Title: Proteome of human U251 glioblastoma cells after doxycycline-induced DYRK1A knockdown (72 h) versus uninduced cells

U251 glioblastoma cells carrying a doxycycline-inducible shRNA against DYRK1A were compared with the same cells left without doxycycline. DYRK1A is a dual-specificity kinase with both tumour-suppressive and oncogenic roles. The study proposes that it phosphorylates CDC23, a subunit of the anaphase-promoting complex, which promotes degradation of cyclin B and other mitotic proteins.

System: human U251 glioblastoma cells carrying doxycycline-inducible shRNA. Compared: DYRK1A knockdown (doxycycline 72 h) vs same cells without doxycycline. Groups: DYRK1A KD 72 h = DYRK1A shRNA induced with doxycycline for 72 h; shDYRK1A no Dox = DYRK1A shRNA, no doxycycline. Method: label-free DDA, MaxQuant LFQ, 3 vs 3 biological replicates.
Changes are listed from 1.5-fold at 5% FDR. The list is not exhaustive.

Of 5021 proteins tested, 33 were higher and 36 lower in “DYRK1A KD 72 h” than in “shDYRK1A no Dox”.

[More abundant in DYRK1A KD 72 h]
symbol	description	factor
HMGCS1	Hydroxymethylglutaryl-CoA synthase, cytoplasmic	3.1x
CENPF	Centromere protein F	2.6x
SPAG5	Sperm-associated antigen 5	2.5x
RIPOR2	Rho family-interacting cell polarization regulator 2	2.2x
CDC20	Cell division cycle protein 20 homolog	2.1x
MDN1	Midasin	2x
INCENP	Inner centromere protein	1.9x
EXOSC1	Exosome complex component CSL4	1.9x
DLGAP5	Disks large-associated protein 5	1.9x
PDCD4	Programmed cell death protein 4	1.8x
GRN	Progranulin	1.7x
FANCI	Fanconi anemia group I protein	1.7x
PCLAF	PCNA-associated factor	1.7x
H1-10	Histone H1.10	1.7x
NFYC	Nuclear transcription factor Y subunit gamma	1.7x
NSRP1	Nuclear speckle splicing regulatory protein 1	1.7x
CDK6	Cyclin-dependent kinase 6	1.6x
TRMT61A	tRNA (adenine(58)-N(1))-methyltransferase catalytic subunit TRMT61A	1.6x
NUSAP1	Nucleolar and spindle-associated protein 1	1.6x
RB1	Retinoblastoma-associated protein	1.6x
LIG1	DNA ligase 1	1.6x
KIF11	Kinesin-like protein KIF11	1.6x
TRMT1	tRNA (guanine(26)-N(2))-dimethyltransferase	1.6x
VCAM1	Vascular cell adhesion protein 1	1.6x
POLR2M	DNA-directed RNA polymerase II subunit GRINL1A, isoforms 4/5	1.6x
TOP2A	DNA topoisomerase 2-alpha	1.6x
RPL18A	Large ribosomal subunit protein eL20	1.6x
RPS6KA5	Ribosomal protein S6 kinase alpha-5	1.5x
PRC1	Protein regulator of cytokinesis 1	1.5x
HDAC2	Histone deacetylase 2	1.5x
PBK	Lymphokine-activated killer T-cell-originated protein kinase	1.5x
CNNM3	Metal transporter CNNM3	1.5x
MAD2L1	Mitotic spindle assembly checkpoint protein MAD2A	1.5x

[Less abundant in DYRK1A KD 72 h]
gene name	protein	factor
OBSL1	Obscurin-like protein 1	2.6x
SLC4A7	Sodium bicarbonate cotransporter 3	2.4x
PTPRF	Receptor-type tyrosine-protein phosphatase F	2.2x
SLC44A1	Choline transporter-like protein 1	2.2x
FDFT1	Squalene synthase	2.1x
GNPDA1	Glucosamine-6-phosphate deaminase 1	1.9x
PRUNE2	Protein prune homolog 2	1.9x
SLC27A1	Long-chain fatty acid transport protein 1	1.9x
BCKDK	Branched-chain alpha-ketoacid dehydrogenase kinase	1.9x
AGPAT3	1-acyl-sn-glycerol-3-phosphate acyltransferase gamma	1.9x
GFAP	Glial fibrillary acidic protein	1.9x
MAP1A	Microtubule-associated protein 1A	1.8x
CLEC3B	Tetranectin	1.8x
PRKACB	cAMP-dependent protein kinase catalytic subunit beta	1.8x
FHL3	Four and a half LIM domains protein 3	1.7x
PPP1R11	E3 ubiquitin-protein ligase PPP1R11	1.7x
TWSG1	Twisted gastrulation protein homolog 1	1.6x
PTPRZ1	Receptor-type tyrosine-protein phosphatase zeta	1.6x
SNX9	Sorting nexin-9	1.6x
LPCAT1	Lysophosphatidylcholine acyltransferase 1	1.6x
PTP4A2	Protein tyrosine phosphatase type IVA 2	1.6x
GALNT2	Polypeptide N-acetylgalactosaminyltransferase 2	1.6x
B4GALT1	Beta-1,4-galactosyltransferase 1	1.6x
PDGFRA	Platelet-derived growth factor receptor alpha	1.6x
EGLN1	Egl nine homolog 1	1.6x
DNAJC5	DnaJ homolog subfamily C member 5	1.6x
NEFL	Neurofilament light polypeptide	1.6x
SYNC	Syncoilin	1.6x
FAM162A	Protein FAM162A	1.6x
ECE1	Endothelin-converting enzyme 1	1.6x
TTF2	Transcription termination factor 2	1.5x
NFIX	Nuclear factor 1 X-type	1.5x
TRIO	Triple functional domain protein	1.5x
PLCD3	1-phosphatidylinositol 4,5-bisphosphate phosphodiesterase delta-3	1.5x
ARHGAP29	Rho GTPase-activating protein 29	1.5x
DHRS3	Short-chain dehydrogenase/reductase 3	1.5x

Many of the proteins that rise are mitotic regulators and anaphase-promoting complex substrates, including CDC20, CENPF, SPAG5, INCENP, DLGAP5, KIF11, TOP2A, PRC1, NUSAP1 and MAD2L1. This fits impaired APC-mediated degradation, or a larger share of cells in mitosis. The control received no doxycycline, so part of the difference may come from doxycycline itself, and DYRK1A was measured too sparsely to confirm the knockdown at the protein level.